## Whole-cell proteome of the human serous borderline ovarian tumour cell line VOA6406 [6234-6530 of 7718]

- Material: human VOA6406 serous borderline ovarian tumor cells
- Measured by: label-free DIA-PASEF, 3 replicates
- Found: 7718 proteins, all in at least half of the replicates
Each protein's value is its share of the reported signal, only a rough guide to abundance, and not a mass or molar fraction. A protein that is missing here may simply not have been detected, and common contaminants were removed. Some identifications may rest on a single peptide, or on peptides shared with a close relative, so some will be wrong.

| symbol | protein id | protein | amount (ppm) | found in |
| --- | --- | --- | --- | --- |
| ERCC2 | P18074 | General transcription and DNA repair factor IIH helicase subunit XPD | 11 | 3/3 |
| SUPT4H1 | P63272 | Transcription elongation factor SPT4 | 11 | 2/3 |
| AVEN | Q9NQS1 | Cell death regulator Aven | 11 | 3/3 |
| CELSR1 | Q9NYQ6 | Cadherin EGF LAG seven-pass G-type receptor 1 | 11 | 3/3 |
| SAMD4A | Q9UPU9 | Protein Smaug homolog 1 | 11 | 3/3 |
| CUTC | Q9NTM9 | Copper homeostasis protein cutC homolog | 11 | 3/3 |
| DTNBP1 | Q96EV8 | Dysbindin | 11 | 3/3 |
| USP32 | Q8NFA0 | Ubiquitin carboxyl-terminal hydrolase 32 | 11 | 3/3 |
| FOCAD | S4R400 | Isoform of Q5VW36, Focadhesin | 11 | 3/3 |
| WASHC2C | Q9Y4E1 | WASH complex subunit 2C | 11 | 3/3 |
| NAB1 | Q13506 | NGFI-A-binding protein 1 | 11 | 3/3 |
| STK11 | Q15831 | Serine/threonine-protein kinase STK11 | 11 | 3/3 |
| PSTPIP2 | Q9H939 | Proline-serine-threonine phosphatase-interacting protein 2 | 11 | 3/3 |
| HDAC4 | P56524 | Histone deacetylase 4 | 11 | 3/3 |
| JMY | Q8N9B5 | Junction-mediating and -regulatory protein | 11 | 3/3 |
| EPHX4 | Q8IUS5 | Epoxide hydrolase 4 | 11 | 3/3 |
| NPAT | Q14207 | Protein NPAT | 11 | 3/3 |
| CEP97 | Q8IW35 | Centrosomal protein of 97 kDa | 11 | 3/3 |
| SCD | O00767 | Stearoyl-CoA desaturase | 11 | 3/3 |
| SLCO4A1 | Q96BD0 | Solute carrier organic anion transporter family member 4A1 | 11 | 3/3 |
| BRD9 | Q9H8M2 | Bromodomain-containing protein 9 | 11 | 3/3 |
| VARS2 | Q5ST30 | Valine--tRNA ligase, mitochondrial | 11 | 3/3 |
| GMPR | P36959 | GMP reductase 1 | 11 | 3/3 |
| NDRG4 | Q9ULP0 | Protein NDRG4 | 11 | 3/3 |
| RINL | Q6ZS11 | Ras and Rab interactor-like protein | 11 | 3/3 |
| JAG1 | P78504 | Protein jagged-1 | 11 | 3/3 |
| ADARB1 | P78563 | Double-stranded RNA-specific editase 1 | 11 | 3/3 |
| TMEM259 | Q4ZIN3 | Membralin | 11 | 3/3 |
| DMAC2L | Q99766 | ATP synthase subunit s, mitochondrial | 11 | 3/3 |
| DYNC2I1 | Q8WVS4 | Cytoplasmic dynein 2 intermediate chain 1 | 11 | 3/3 |
| PRMT6 | Q96LA8 | Protein arginine N-methyltransferase 6 | 11 | 3/3 |
| PPIP5K1 | Q6PFW1 | Inositol hexakisphosphate and diphosphoinositol-pentakisphosphate kinase 1 | 11 | 3/3 |
| SCRN3 | Q0VDG4 | Secernin-3 | 11 | 3/3 |
| FBN2 | P35556 | Fibrillin-2 | 11 | 3/3 |
| ZNF316 | A6NFI3 | Zinc finger protein 316 | 11 | 3/3 |
| ATP11B | Q9Y2G3 | Phospholipid-transporting ATPase IF | 11 | 3/3 |
| POM121 | Q96HA1 | Nuclear envelope pore membrane protein POM 121 | 11 | 3/3 |
| UBE2F | Q969M7 | NEDD8-conjugating enzyme UBE2F | 11 | 2/3 |
| GOLGA1 | Q92805 | Golgin subfamily A member 1 | 11 | 3/3 |
| SHROOM1 | Q2M3G4 | Protein Shroom1 | 11 | 3/3 |
| PIK3R2 | O00459 | Phosphatidylinositol 3-kinase regulatory subunit beta | 11 | 3/3 |
| SP1 | P08047 | Transcription factor Sp1 | 11 | 3/3 |
| TCF3 | P15923 | Transcription factor E2-alpha | 11 | 3/3 |
| TDP2 | O95551 | Tyrosyl-DNA phosphodiesterase 2 | 11 | 3/3 |
| RAB12 | Q6IQ22 | Ras-related protein Rab-12 | 11 | 3/3 |
| MTG2 | Q9H4K7 | Mitochondrial ribosome-associated GTPase 2 | 11 | 3/3 |
| PARD3B | Q8TEW8 | Partitioning defective 3 homolog B | 11 | 3/3 |
| TRIT1 | Q9H3H1 | tRNA dimethylallyltransferase | 11 | 3/3 |
| TNFRSF1A | P19438 | Tumor necrosis factor receptor superfamily member 1A | 11 | 3/3 |
| HERPUD2 | Q9BSE4 | Homocysteine-responsive endoplasmic reticulum-resident ubiquitin-like domain member 2 protein | 11 | 3/3 |
| ZNF318 | Q5VUA4 | Zinc finger protein 318 | 11 | 3/3 |
| ABCA12 | Q86UK0 | Glucosylceramide transporter ABCA12 | 11 | 3/3 |
| DHX34 | Q14147 | Probable ATP-dependent RNA helicase DHX34 | 11 | 3/3 |
| POMGNT2 | Q8NAT1 | Protein O-linked-mannose beta-1,4-N-acetylglucosaminyltransferase 2 | 11 | 3/3 |
| BLOC1S1 | P78537 | Biogenesis of lysosome-related organelles complex 1 subunit 1 | 11 | 3/3 |
| MAP2K5 | Q13163 | Dual specificity mitogen-activated protein kinase kinase 5 | 11 | 3/3 |
| MCTP2 | Q6DN12 | Multiple C2 and transmembrane domain-containing protein 2 | 11 | 2/3 |
| RPUSD3 | Q6P087 | Mitochondrial mRNA pseudouridine synthase RPUSD3 | 11 | 3/3 |
| POU2F2 | P09086 | POU domain, class 2, transcription factor 2 | 11 | 3/3 |
| ROMO1 | P60602 | Reactive oxygen species modulator 1 | 11 | 3/3 |
| CDC25C | P30307 | M-phase inducer phosphatase 3 | 11 | 3/3 |
| ALG6 | Q9Y672 | Dolichyl pyrophosphate Man9GlcNAc2 alpha-1,3-glucosyltransferase | 11 | 3/3 |
| INPP5K | Q9BT40 | Inositol polyphosphate 5-phosphatase K | 11 | 3/3 |
| B4GALT5 | O43286 | Beta-1,4-galactosyltransferase 5 | 11 | 3/3 |
| DENND11 | A4D1U4 | DENN domain-containing protein 11 | 11 | 3/3 |
| CIAO3 | Q9H6Q4 | Cytosolic iron-sulfur assembly component 3 | 11 | 3/3 |
| TREX1 | Q9NSU2 | Three-prime repair exonuclease 1 | 11 | 3/3 |
| HELZ | P42694 | Probable helicase with zinc finger domain | 11 | 3/3 |
| SLC20A2 | Q08357 | Sodium-dependent phosphate transporter 2 | 11 | 3/3 |
| ERG28 | Q9UKR5 | Ergosterol biosynthetic protein 28 homolog | 11 | 3/3 |
| ARL13B | Q3SXY8 | ADP-ribosylation factor-like protein 13B | 11 | 3/3 |
| PLEKHF1 | Q96S99 | Pleckstrin homology domain-containing family F member 1 | 11 | 3/3 |
| MTFMT | Q96DP5 | Methionyl-tRNA formyltransferase, mitochondrial | 11 | 3/3 |
| IL6ST | P40189 | Interleukin-6 receptor subunit beta | 11 | 3/3 |
| GABARAPL1 | Q9H0R8 | Gamma-aminobutyric acid receptor-associated protein-like 1 | 11 | 3/3 |
| OARD1 | Q9Y530 | ADP-ribose glycohydrolase OARD1 | 11 | 3/3 |
| TCF12 | Q99081 | Transcription factor 12 | 11 | 3/3 |
| SMG6 | Q86US8 | Telomerase-binding protein EST1A | 10 | 3/3 |
| PGBD5 | Q8N414 | PiggyBac transposable element-derived protein 5 | 10 | 3/3 |
| INPP5A | Q14642 | Inositol polyphosphate-5-phosphatase A | 10 | 3/3 |
| KLHL11 | Q9NVR0 | Kelch-like protein 11 | 10 | 3/3 |
| BORCS6 | Q96GS4 | BLOC-1-related complex subunit 6 | 10 | 3/3 |
| HSCB | Q8IWL3 | Iron-sulfur cluster co-chaperone protein HscB | 10 | 3/3 |
| MAP3K5 | Q99683 | Mitogen-activated protein kinase kinase kinase 5 | 10 | 3/3 |
| PORCN | Q9H237 | Protein-serine O-palmitoleoyltransferase porcupine | 10 | 3/3 |
| ABL1 | P00519 | Tyrosine-protein kinase ABL1 | 10 | 3/3 |
| LPCAT4 | Q643R3 | Lysophospholipid acyltransferase LPCAT4 | 10 | 3/3 |
| ZNF787 | Q6DD87 | Zinc finger protein 787 | 10 | 3/3 |
| ACP6 | Q9NPH0 | Lysophosphatidic acid phosphatase type 6 | 10 | 3/3 |
| DNAJC16 | Q9Y2G8 | DnaJ homolog subfamily C member 16 | 10 | 3/3 |
| DROSHA | Q9NRR4 | Ribonuclease 3 | 10 | 3/3 |
| ZNF451 | Q9Y4E5 | E3 SUMO-protein ligase ZNF451 | 10 | 3/3 |
| CDR2 | Q01850 | Cerebellar degeneration-related protein 2 | 10 | 3/3 |
| STK17B | O94768 | Serine/threonine-protein kinase 17B | 10 | 3/3 |
| TRIM65 | Q6PJ69 | E3 ubiquitin-protein ligase TRIM65 | 10 | 3/3 |
| ZBTB33 | Q86T24 | Transcriptional regulator Kaiso | 10 | 3/3 |
| ENPP1 | P22413 | Ectonucleotide pyrophosphatase/phosphodiesterase family member 1 | 10 | 3/3 |
| LAMTOR2 | Q9Y2Q5 | Ragulator complex protein LAMTOR2 | 10 | 3/3 |
| PRXL2B | Q8TBF2 | Prostamide/prostaglandin F synthase | 10 | 3/3 |
| PRKAA2 | P54646 | 5'-AMP-activated protein kinase catalytic subunit alpha-2 | 10 | 3/3 |
| NMNAT1 | Q9HAN9 | Nicotinamide/nicotinic acid mononucleotide adenylyltransferase 1 | 10 | 3/3 |
| L3MBTL2 | Q969R5 | Lethal(3)malignant brain tumor-like protein 2 | 10 | 3/3 |
| GALNT4 | Q8N4A0 | Polypeptide N-acetylgalactosaminyltransferase 4 | 10 | 3/3 |
| FASTKD1 | Q53R41 | FAST kinase domain-containing protein 1, mitochondrial | 10 | 3/3 |
| APOBEC3G | Q9HC16 | DNA dC->dU-editing enzyme APOBEC-3G | 10 | 3/3 |
| BUB1 | O43683 | Mitotic checkpoint serine/threonine-protein kinase BUB1 | 10 | 3/3 |
| WWOX | Q9NZC7 | WW domain-containing oxidoreductase | 10 | 3/3 |
| RNF2 | Q99496 | E3 ubiquitin-protein ligase RING2 | 10 | 3/3 |
| SULT1A3 | P0DMM9 | Sulfotransferase 1A3 | 10 | 3/3 |
| ZNF48 | Q96MX3 | Zinc finger protein 48 | 10 | 3/3 |
| ZFAND6 | Q6FIF0 | AN1-type zinc finger protein 6 | 10 | 3/3 |
| NFIA | Q12857 | Nuclear factor 1 A-type | 10 | 3/3 |
| MAP3K6 | O95382 | Mitogen-activated protein kinase kinase kinase 6 | 10 | 3/3 |
| ACTR8 | Q9H981 | Actin-related protein 8 | 10 | 3/3 |
| FNIP1 | Q8TF40 | Folliculin-interacting protein 1 | 10 | 3/3 |
| GAS2L3 | Q86XJ1 | GAS2-like protein 3 | 10 | 3/3 |
| APOA5 | Q6Q788 | Apolipoprotein A-V | 10 | 3/3 |
| PRDM2 | Q13029 | PR domain zinc finger protein 2 | 10 | 3/3 |
| CEP44 | Q9C0F1 | Centrosomal protein of 44 kDa | 10 | 3/3 |
| SLC39A7 | Q92504 | Zinc transporter SLC39A7 | 10 | 3/3 |
| CACNA2D1 | P54289 | Voltage-dependent calcium channel subunit alpha-2/delta-1 | 10 | 3/3 |
| ITPRIPL2 | Q3MIP1 | Inositol 1,4,5-trisphosphate receptor-interacting protein-like 2 | 10 | 3/3 |
| CRLF3 | Q8IUI8 | Cytokine receptor-like factor 3 | 10 | 3/3 |
| MPDU1 | O75352 | Mannose-P-dolichol utilization defect 1 protein | 10 | 3/3 |
| RECQL5 | O94762 | ATP-dependent DNA helicase Q5 | 10 | 3/3 |
| ZNF830 | Q96NB3 | Zinc finger protein 830 | 10 | 3/3 |
| SNX33 | Q8WV41 | Sorting nexin-33 | 10 | 3/3 |
| SIX4 | Q9UIU6 | Homeobox protein SIX4 | 10 | 3/3 |
| PCTP | Q9UKL6 | Phosphatidylcholine transfer protein | 10 | 3/3 |
| SLC9A6 | Q92581 | Sodium/hydrogen exchanger 6 | 10 | 3/3 |
| SARAF | Q96BY9 | Store-operated calcium entry-associated regulatory factor | 10 | 3/3 |
| IFNGR1 | P15260 | Interferon gamma receptor 1 | 10 | 3/3 |
| PRPF38B | Q5VTL8 | Pre-mRNA-splicing factor 38B | 10 | 3/3 |
| PARP2 | Q9UGN5 | Poly [ADP-ribose] polymerase 2 | 10 | 3/3 |
| PHKA1 | P46020 | Phosphorylase b kinase regulatory subunit alpha, skeletal muscle isoform | 10 | 3/3 |
| NUP42 | O15504 | Nucleoporin NUP42 | 10 | 3/3 |
| PLK2 | Q9NYY3 | Serine/threonine-protein kinase PLK2 | 10 | 3/3 |
| MSL3 | Q8N5Y2 | MSL complex subunit 3 | 10 | 3/3 |
| EEF1AKMT4-ECE2 | P0DPD8 | EEF1AKMT4-ECE2 readthrough transcript protein | 10 | 3/3 |
| PLXNB1 | O43157 | Plexin-B1 | 10 | 3/3 |
| TUBGCP5 | Q96RT8 | Gamma-tubulin complex component 5 | 10 | 3/3 |
| IFIT3 | O14879 | Interferon-induced protein with tetratricopeptide repeats 3 | 10 | 3/3 |
| LSM1 | O15116 | U6 snRNA-associated Sm-like protein LSm1 | 10 | 3/3 |
| ADGRG1 | Q9Y653 | Adhesion G-protein coupled receptor G1 | 10 | 3/3 |
| SNAPC5 | O75971 | snRNA-activating protein complex subunit 5 | 10 | 3/3 |
| LGALSL | Q3ZCW2 | Galectin-related protein | 10 | 3/3 |
| GSE1 | Q14687 | Genetic suppressor element 1 | 9.9 | 3/3 |
| ZNF143 | P52747 | Zinc finger protein 143 | 9.9 | 3/3 |
| ZDHHC17 | Q8IUH5 | Palmitoyltransferase ZDHHC17 | 9.9 | 3/3 |
| HS2ST1 | Q7LGA3 | Heparan sulfate 2-O-sulfotransferase 1 | 9.9 | 3/3 |
| COX16 | Q9P0S2 | Cytochrome c oxidase assembly protein COX16 homolog, mitochondrial | 9.9 | 3/3 |
| TYW1 | Q9NV66 | S-adenosyl-L-methionine-dependent tRNA 4-demethylwyosine synthase TYW1 | 9.9 | 3/3 |
| METTL2B | Q6P1Q9 | tRNA N(3)-cytidine methyltransferase METTL2B | 9.9 | 3/3 |
| HSPA1L | P34931 | Heat shock 70 kDa protein 1-like | 9.9 | 3/3 |
| NAF1 | Q96HR8 | H/ACA ribonucleoprotein complex non-core subunit NAF1 | 9.8 | 3/3 |
| AP4M1 | O00189 | AP-4 complex subunit mu-1 | 9.8 | 3/3 |
| LPXN | O60711 | Leupaxin | 9.8 | 3/3 |
| EIF4ENIF1 | Q9NRA8 | Eukaryotic translation initiation factor 4E transporter | 9.8 | 3/3 |
| CLIP4 | Q8N3C7 | CAP-Gly domain-containing linker protein 4 | 9.8 | 3/3 |
| NUDT14 | O95848 | Uridine diphosphate glucose pyrophosphatase NUDT14 | 9.8 | 3/3 |
| GMEB2 | Q9UKD1 | Glucocorticoid modulatory element-binding protein 2 | 9.8 | 3/3 |
| MTIF3 | Q9H2K0 | Translation initiation factor IF-3, mitochondrial | 9.8 | 3/3 |
| CPNE8 | Q86YQ8 | Copine-8 | 9.8 | 3/3 |
| NINJ1 | Q92982 | Ninjurin-1 | 9.8 | 3/3 |
| OXNAD1 | Q96HP4 | Oxidoreductase NAD-binding domain-containing protein 1 | 9.8 | 3/3 |
| SLC25A19 | Q9HC21 | Mitochondrial thiamine pyrophosphate carrier | 9.8 | 3/3 |
| FER | P16591 | Tyrosine-protein kinase Fer | 9.8 | 3/3 |
| OSBPL10 | Q9BXB5 | Oxysterol-binding protein-related protein 10 | 9.8 | 3/3 |
| PJA1 | Q8NG27 | E3 ubiquitin-protein ligase Praja-1 | 9.8 | 3/3 |
| CPS1 | P31327 | Carbamoyl-phosphate synthase [ammonia], mitochondrial | 9.8 | 3/3 |
| UQCC4 | Q4G0I0 | Ubiquinol-cytochrome c reductase complex assembly factor 4 | 9.8 | 3/3 |
| RELB | Q01201 | Transcription factor RelB | 9.7 | 3/3 |
| PVR | P15151 | Poliovirus receptor | 9.7 | 3/3 |
| SLFN13 | Q68D06 | Schlafen family member 13 | 9.7 | 3/3 |
| FBXO4 | Q9UKT5 | F-box only protein 4 | 9.7 | 3/3 |
| PTEN | P60484 | Phosphatidylinositol 3,4,5-trisphosphate 3-phosphatase and dual-specificity protein phosphatase PTEN | 9.7 | 3/3 |
| SLC39A6 | Q13433 | Zinc transporter ZIP6 | 9.7 | 3/3 |
| MLXIP | Q9HAP2 | MLX-interacting protein | 9.7 | 3/3 |
| PI4K2B | Q8TCG2 | Phosphatidylinositol 4-kinase type 2-beta | 9.7 | 3/3 |
| QPCT | Q16769 | Glutaminyl-peptide cyclotransferase | 9.7 | 3/3 |
| EIF4E3 | Q8N5X7 | Eukaryotic translation initiation factor 4E type 3 | 9.7 | 3/3 |
| PPIL2 | Q13356 | RING-type E3 ubiquitin-protein ligase PPIL2 | 9.7 | 3/3 |
| CTDSP1 | Q9GZU7 | Carboxy-terminal domain RNA polymerase II polypeptide A small phosphatase 1 | 9.7 | 3/3 |
| SH3RF1 | Q7Z6J0 | E3 ubiquitin-protein ligase SH3RF1 | 9.7 | 3/3 |
| PGS1 | Q32NB8 | CDP-diacylglycerol--glycerol-3-phosphate 3-phosphatidyltransferase, mitochondrial | 9.6 | 3/3 |
| TOPBP1 | Q92547 | DNA topoisomerase 2-binding protein 1 | 9.6 | 3/3 |
| PGK2 | P07205 | Phosphoglycerate kinase 2 | 9.6 | 2/3 |
| DENND4B | O75064 | DENN domain-containing protein 4B | 9.6 | 3/3 |
| EIF5A2 | Q9GZV4 | Eukaryotic translation initiation factor 5A-2 | 9.6 | 2/3 |
| RIMS1 | Q86UR5 | Regulating synaptic membrane exocytosis protein 1 | 9.6 | 3/3 |
| LBH | Q53QV2 | Protein LBH | 9.6 | 3/3 |
| MLLT3 | P42568 | Protein AF-9 | 9.6 | 3/3 |
| GTPBP6 | O43824 | Putative GTP-binding protein 6 | 9.6 | 3/3 |
| SP140L | Q9H930 | Nuclear body protein SP140-like protein | 9.6 | 3/3 |
| DNAJB14 | Q8TBM8 | DnaJ homolog subfamily B member 14 | 9.6 | 3/3 |
| OSBP2 | Q969R2 | Oxysterol-binding protein 2 | 9.6 | 3/3 |
| TYW3 | Q6IPR3 | tRNA wybutosine-synthesizing protein 3 homolog | 9.6 | 3/3 |
| ALKBH2 | Q6NS38 | DNA oxidative demethylase ALKBH2 | 9.6 | 3/3 |
| MICU1 | Q9BPX6 | Calcium uptake protein 1, mitochondrial | 9.6 | 3/3 |
| TRERF1 | Q96PN7 | Transcriptional-regulating factor 1 | 9.6 | 3/3 |
| VMA22 | Q96NT0 | Vacuolar ATPase assembly protein VMA22 | 9.6 | 3/3 |
| IFIT1 | P09914 | Antiviral innate immune response effector IFIT1 | 9.5 | 3/3 |
| ZFTRAF1 | P0DTL6 | Zinc finger TRAF-type-containing protein 1 | 9.5 | 3/3 |
| CYBA | P13498 | Cytochrome b-245 light chain | 9.5 | 3/3 |
| PIAS2 | O75928 | E3 SUMO-protein ligase PIAS2 | 9.5 | 3/3 |
| FBXL12 | Q9NXK8 | F-box/LRR-repeat protein 12 | 9.5 | 3/3 |
| CCDC8 | Q9H0W5 | Coiled-coil domain-containing protein 8 | 9.5 | 3/3 |
| ANKS3 | Q6ZW76 | Ankyrin repeat and SAM domain-containing protein 3 | 9.5 | 3/3 |
| PSD3 | Q9NYI0 | PH and SEC7 domain-containing protein 3 | 9.5 | 3/3 |
| LDLRAP1 | Q5SW96 | Low density lipoprotein receptor adapter protein 1 | 9.5 | 3/3 |
| UBE3B | Q7Z3V4 | Ubiquitin-protein ligase E3B | 9.5 | 3/3 |
| ASB6 | Q9NWX5 | Ankyrin repeat and SOCS box protein 6 | 9.5 | 3/3 |
| SSH1 | Q8WYL5 | Protein phosphatase Slingshot homolog 1 | 9.5 | 3/3 |
| EDRF1 | Q3B7T1 | Erythroid differentiation-related factor 1 | 9.5 | 3/3 |
| FBXO2 | Q9UK22 | F-box only protein 2 | 9.5 | 3/3 |
| SATB2 | Q9UPW6 | DNA-binding protein SATB2 | 9.5 | 3/3 |
| WDR35 | Q9P2L0 | WD repeat-containing protein 35 | 9.5 | 3/3 |
| PROSER1 | Q86XN7 | Proline and serine-rich protein 1 | 9.5 | 3/3 |
| FHIP1A | Q05DH4 | FHF complex subunit HOOK-interacting protein 1A | 9.5 | 3/3 |
| CEP76 | Q8TAP6 | Centrosomal protein of 76 kDa | 9.4 | 3/3 |
| HSD17B11 | Q8NBQ5 | Estradiol 17-beta-dehydrogenase 11 | 9.4 | 3/3 |
| YES1 | P07947 | Tyrosine-protein kinase Yes | 9.4 | 3/3 |
| ARHGEF11 | O15085 | Rho guanine nucleotide exchange factor 11 | 9.4 | 3/3 |
| MGST1 | P10620 | Microsomal glutathione S-transferase 1 | 9.4 | 3/3 |
| TMBIM1 | Q969X1 | Protein lifeguard 3 | 9.4 | 3/3 |
| ANKRD50 | Q9ULJ7 | Ankyrin repeat domain-containing protein 50 | 9.4 | 3/3 |
| ZNF668 | Q96K58 | Zinc finger protein 668 | 9.4 | 3/3 |
| ZNF511 | Q8NB15 | Zinc finger protein 511 | 9.4 | 3/3 |
| AFG1L | Q8WV93 | AFG1-like ATPase | 9.4 | 3/3 |
| MID1 | O15344 | E3 ubiquitin-protein ligase Midline-1 | 9.4 | 3/3 |
| RAD51C | O43502 | DNA repair protein RAD51 homolog 3 | 9.4 | 3/3 |
| DNAJC25 | Q9H1X3 | DnaJ homolog subfamily C member 25 | 9.4 | 3/3 |
| OSMR | Q99650 | Oncostatin-M-specific receptor subunit beta | 9.4 | 3/3 |
| ZBTB11 | O95625 | Zinc finger and BTB domain-containing protein 11 | 9.4 | 3/3 |
| VGLL4 | Q14135 | Transcription cofactor vestigial-like protein 4 | 9.4 | 3/3 |
| ZNF444 | Q8N0Y2 | Zinc finger protein 444 | 9.4 | 3/3 |
| FHIP1B | Q8N612 | FHF complex subunit HOOK-interacting protein 1B | 9.4 | 3/3 |
| FAM222B | Q8WU58 | Protein FAM222B | 9.3 | 3/3 |
| ANKRD13D | Q6ZTN6 | Ankyrin repeat domain-containing protein 13D | 9.3 | 3/3 |
| MRPL35 | Q9NZE8 | Large ribosomal subunit protein bL35m | 9.3 | 3/3 |
| UBE2J1 | Q9Y385 | Ubiquitin-conjugating enzyme E2 J1 | 9.3 | 3/3 |
| SHB | Q15464 | SH2 domain-containing adapter protein B | 9.3 | 3/3 |
| PCNX3 | Q9H6A9 | Pecanex-like protein 3 | 9.3 | 3/3 |
| PRORP | O15091 | Mitochondrial ribonuclease P catalytic subunit | 9.3 | 3/3 |
| CD276 | Q5ZPR3 | CD276 antigen | 9.3 | 3/3 |
| CAMK1 | Q14012 | Calcium/calmodulin-dependent protein kinase type 1 | 9.3 | 3/3 |
| MASTL | Q96GX5 | Serine/threonine-protein kinase greatwall | 9.3 | 3/3 |
| TPGS1 | Q6ZTW0 | Tubulin polyglutamylase complex subunit 1 | 9.3 | 3/3 |
| WBP4 | O75554 | WW domain-binding protein 4 | 9.3 | 3/3 |
| KIFAP3 | Q92845 | Kinesin-associated protein 3 | 9.3 | 3/3 |
| TBPL1 | P62380 | TATA box-binding protein-like 1 | 9.3 | 3/3 |
| SNX29 | Q8TEQ0 | Sorting nexin-29 | 9.2 | 3/3 |
| APOBEC3C | Q9NRW3 | DNA dC->dU-editing enzyme APOBEC-3C | 9.2 | 3/3 |
| FEM1B | Q9UK73 | Protein fem-1 homolog B | 9.2 | 3/3 |
| KDM6A | O15550 | Lysine-specific demethylase 6A | 9.2 | 3/3 |
| DNAJC1 | Q96KC8 | DnaJ homolog subfamily C member 1 | 9.2 | 3/3 |
| RWDD2B | P57060 | RWD domain-containing protein 2B | 9.2 | 3/3 |
| HEXD | Q8WVB3 | Hexosaminidase D | 9.2 | 3/3 |
| SH3BGRL2 | Q9UJC5 | SH3 domain-binding glutamic acid-rich-like protein 2 | 9.2 | 3/3 |
| MBOAT2 | Q6ZWT7 | Membrane-bound glycerophospholipid O-acyltransferase 2 | 9.2 | 3/3 |
| KCNAB2 | Q13303 | Voltage-gated potassium channel subunit beta-2 | 9.2 | 3/3 |
| AGO3 | Q9H9G7 | Protein argonaute-3 | 9.2 | 3/3 |
| FBXL20 | Q96IG2 | F-box/LRR-repeat protein 20 | 9.2 | 3/3 |
| SPATA33 | Q96N06 | Spermatogenesis-associated protein 33 | 9.2 | 3/3 |
| CRADD | P78560 | Death domain-containing protein CRADD | 9.2 | 3/3 |
| AKAP17A | Q02040 | A-kinase anchor protein 17A | 9.2 | 3/3 |
| TAF8 | Q7Z7C8 | Transcription initiation factor TFIID subunit 8 | 9.2 | 3/3 |
| CDT1 | Q9H211 | DNA replication factor Cdt1 | 9.2 | 3/3 |
| PEX16 | Q9Y5Y5 | Peroxisomal membrane protein PEX16 | 9.2 | 3/3 |
| SNCA | P37840 | Alpha-synuclein | 9.2 | 3/3 |
| ME3 | Q16798 | NADP-dependent malic enzyme, mitochondrial | 9.2 | 3/3 |
| KMT2B | Q9UMN6 | Histone-lysine N-methyltransferase 2B | 9.2 | 3/3 |
| SLC37A4 | O43826 | Glucose-6-phosphate exchanger SLC37A4 | 9.2 | 3/3 |
| PNPLA4 | P41247 | Patatin-like phospholipase domain-containing protein 4 | 9.2 | 3/3 |
| CHPF | Q8IZ52 | Chondroitin sulfate synthase 2 | 9.2 | 3/3 |
| DCTN5 | Q9BTE1 | Dynactin subunit 5 | 9.2 | 3/3 |
| MUC4 | Q99102 | Mucin-4 | 9.2 | 3/3 |
| SEMA4C | Q9C0C4 | Semaphorin-4C | 9.1 | 3/3 |
| THUMPD2 | Q9BTF0 | U6 snRNA (guanine-N(2))-methyltransferase THUMPD2 | 9.1 | 3/3 |
| C1orf226 | A1L170 | Uncharacterized protein C1orf226 | 9.1 | 3/3 |
| CNOT6 | Q9ULM6 | CCR4-NOT transcription complex subunit 6 | 9.1 | 3/3 |
| PDSS2 | Q86YH6 | All trans-polyprenyl-diphosphate synthase PDSS2 | 9.1 | 3/3 |
| FBXO45 | P0C2W1 | F-box/SPRY domain-containing protein 1 | 9.1 | 3/3 |
| AP5Z1 | O43299 | AP-5 complex subunit zeta-1 | 9.1 | 3/3 |
| OASL | Q15646 | 2'-5'-oligoadenylate synthase-like protein | 9.1 | 2/3 |
| VPS13D | Q5THJ4 | Intermembrane lipid transfer protein VPS13D | 9.1 | 3/3 |
| RGL3 | Q3MIN7 | Ral guanine nucleotide dissociation stimulator-like 3 | 9.1 | 3/3 |
| COQ10B | Q9H8M1 | Coenzyme Q-binding protein COQ10 homolog B, mitochondrial | 9.1 | 3/3 |
| TANC2 | Q9HCD6 | Protein TANC2 | 9.1 | 3/3 |
| TNRC6B | Q9UPQ9 | Trinucleotide repeat-containing gene 6B protein | 9.1 | 3/3 |
| RASA2 | Q15283 | Ras GTPase-activating protein 2 | 9.1 | 3/3 |
| GPAT3 | Q53EU6 | Glycerol-3-phosphate acyltransferase 3 | 9.1 | 3/3 |
| PAXIP1 | Q6ZW49 | PAX-interacting protein 1 | 9 | 3/3 |
| ETV3 | P41162 | ETS translocation variant 3 | 9 | 3/3 |
| SIRT7 | Q9NRC8 | NAD-dependent protein deacetylase sirtuin-7 | 9 | 3/3 |
| SENP6 | Q9GZR1 | Sentrin-specific protease 6 | 9 | 3/3 |
| SLC25A15 | Q9Y619 | Mitochondrial ornithine transporter 1 | 9 | 3/3 |